Title: gnao1a (Guanine nucleotide-binding protein G(o) subunit alpha), Danio rerio

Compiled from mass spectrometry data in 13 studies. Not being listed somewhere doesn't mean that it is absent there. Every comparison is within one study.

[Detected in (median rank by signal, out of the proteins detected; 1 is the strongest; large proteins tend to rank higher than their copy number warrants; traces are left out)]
* telencephalon [rank 60 of 700 (1 study)]
* atrium [rank 190 of 5300 (1 study)]
* tectum and habenula [rank 79 of 720 (1 study)]
* medulla oblongata [rank 130 of 580 (1 study)]
* larva [rank 280 of 1300 (1 study)]
* heart atrium [rank 280 of 830 (1 study)]
* eye [rank 600 of 2700 (1 study)]
* embryo [rank 390 of 1000 (2 studies, 270 to 500)]
* larval trunk [rank 1200 of 5700 (1 study)]
* sperm [rank 1300 of 4700 (1 study)]
* ventricle [rank 1400 of 5000 (1 study)]
* heart [rank 750 of 1200 (1 study)]
* PAC2 cells [rank 2700 of 6400 (1 study)]

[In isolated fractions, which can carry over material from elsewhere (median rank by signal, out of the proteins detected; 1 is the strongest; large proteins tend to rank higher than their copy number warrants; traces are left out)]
* brain, myelin [rank 48 of 480 (1 study)]
* retina photoreceptors, outer segments [rank 210 of 1000 (1 study)]

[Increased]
* zebrafish PAC2 embryonic cell line cultured cells | day 28 (late stationary phase) vs day 4 (early exponential phase) | 1.5× (n=3)

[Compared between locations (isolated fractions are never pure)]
* lens of adult wild-type AB zebrafish | lens nucleus vs lens cortex | 2.2× higher (n=3)